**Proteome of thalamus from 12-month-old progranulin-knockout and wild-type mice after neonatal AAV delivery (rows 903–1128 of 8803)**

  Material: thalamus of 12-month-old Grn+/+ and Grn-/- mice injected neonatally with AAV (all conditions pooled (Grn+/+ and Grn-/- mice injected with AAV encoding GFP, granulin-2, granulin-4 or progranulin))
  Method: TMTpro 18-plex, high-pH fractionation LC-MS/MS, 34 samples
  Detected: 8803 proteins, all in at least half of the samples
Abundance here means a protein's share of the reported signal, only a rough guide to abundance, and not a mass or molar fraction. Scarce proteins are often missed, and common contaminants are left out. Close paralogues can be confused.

Gene,Abundance (%)
Ablim1,0.027
Psmc4,0.027
Npm1,0.027
Gja1,0.026
Ppp1r9a,0.026
Gak,0.026
Aifm1,0.026
Gucy1b1,0.026
Gsk3b,0.026
Myl12b,0.026
Usp14,0.026
Hars1,0.026
Plaa,0.026
Xpo7,0.026
Dnaja2,0.026
Rab3gap1,0.026
Sfxn3,0.026
Aldh18a1,0.026
Enah,0.026
Rpl13,0.026
Eif3b,0.026
Mycbp2,0.026
Agrn,0.026
Pzp,0.026
Slc17a7,0.026
Wnk2,0.026
Trappc8,0.026
Top2b,0.026
Camsap3,0.026
Slc1a4,0.026
Hras,0.026
Vps50,0.026
Ccdc136,0.026
Cadps2,0.026
Ndufa7,0.026
Farsb,0.026
Vamp2,0.026
Cplx1,0.026
Rpl7,0.026
Ndufa2,0.026
Atp6v1g2,0.026
Nomo1,0.026
Ppp1r12a,0.026
Dbnl,0.026
Rnpep,0.026
Kars,0.026
Otub1,0.026
Psmc1,0.025
Ahnak,0.025
Eif3l,0.025
Taok1,0.025
Sugt1,0.025
Gss,0.025
Asap1,0.025
Anln,0.025
Ptk2b,0.025
Timm44,0.025
Diras2,0.025
Acsf2,0.025
Ncald,0.025
Srgap2,0.025
G3bp2,0.025
Sorbs1,0.025
Prrc2c,0.025
Copb1,0.025
Pea15,0.025
Coro1b,0.025
Map2k4,0.025
Dnajc5,0.025
Camsap2,0.025
Hadh,0.025
Rabgap1,0.025
Cmas,0.025
Cox6c,0.025
Cars1,0.025
Syt2,0.025
Nrxn2,0.025
Arpc4,0.025
Ide,0.025
Ralgapa1,0.025
Sik3,0.025
Cadm2,0.025
Dclk2,0.025
Psma7,0.025
Srrm2,0.025
Psma6,0.024
Stxbp5,0.024
Syt7,0.024
Clmn,0.024
Gps1,0.024
Dbi,0.024
Arl8b,0.024
Gna13,0.024
Rps19,0.024
Arhgap44,0.024
Rps11,0.024
Dync1li2,0.024
Xpnpep1,0.024
Ptpra,0.024
Cdc42,0.024
Myh11,0.024
Twf1,0.024
Osbp,0.024
Cdc37,0.024
Vcpip1,0.024
Rpl6,0.024
Sncg,0.024
Serpinb6a,0.024
Clic4,0.024
Gsta4,0.024
Dynll1,0.024
Ndrg1,0.024
Flnb,0.024
Stxbp3,0.024
Fyn,0.024
Myl6,0.024
Camk2g,0.024
Ap1m1,0.024
Pccb,0.024
Dock7,0.024
Cpne6,0.024
Cnot1,0.024
Sf3b1,0.024
Slc32a1,0.024
Arhgap23,0.024
Srgap3,0.024
Mccc1,0.024
Pa2g4,0.024
Rps10,0.024
Vps29,0.024
Emc1,0.023
Homer1,0.023
Cdc42bpa,0.023
Hsd17b4,0.023
Srsf1,0.023
Rpl10a,0.023
Hpcal4,0.023
Snph,0.023
Acin1,0.023
Chchd3,0.023
Tpt1,0.023
Ppp1r21,0.023
Ptpa,0.023
Serbp1,0.023
Hagh,0.023
Tom1l2,0.023
Cyb5r3,0.023
Daam1,0.023
Acsl1,0.023
Usp15,0.023
Smarcc2,0.023
Ndufa13,0.023
Tpm1,0.023
Rac1,0.023
Hnrnpa1,0.023
Zc2hc1a,0.023
Alg2,0.023
C3,0.023
Numa1,0.023
Grk2,0.023
Ctnnd1,0.023
Uqcrq,0.023
Kcnab2,0.023
Chd4,0.023
Anks1b,0.023
Hectd1,0.023
Hook3,0.023
Vps45,0.023
Aldh1b1,0.023
Ppp1r9b,0.023
Appl1,0.023
Prps1l3,0.023
Sec23a,0.023
Atp5pf,0.023
Uggt1,0.023
Map7d1,0.023
Rgs6,0.023
Fmnl2,0.023
Cops5,0.023
Plxnb1,0.023
Bcr,0.023
Psmb5,0.023
Psma5,0.023
Ezr,0.023
Cadm4,0.023
Mink1,0.023
Mmut,0.023
Llgl1,0.023
Nebl,0.023
Psmc6,0.023
Pcdh1,0.023
C1qbp,0.023
Dnaja1,0.023
Fsd1,0.023
Ppm1a,0.023
Abhd12,0.023
Ak3,0.023
Ptpn23,0.023
H1f0,0.023
Cfl2,0.023
Blmh,0.023
Ppfia2,0.022
Vwa5a,0.022
Eif2s2,0.022
Kctd16,0.022
Lypla2,0.022
Acadm,0.022
Pde1b,0.022
Macroh2a1,0.022
Prkca,0.022
Golgb1,0.022
Rps9,0.022
Ecpas,0.022
Sdk2,0.022
Cmpk1,0.022
Agap2,0.022
Rbm14,0.022
Dhrs1,0.022
Plxnb2,0.022
Cops2,0.022
Mecp2,0.022
Adk,0.022
Mtpn,0.022
Kbtbd11,0.022
Akr7a2,0.022
Grb2,0.022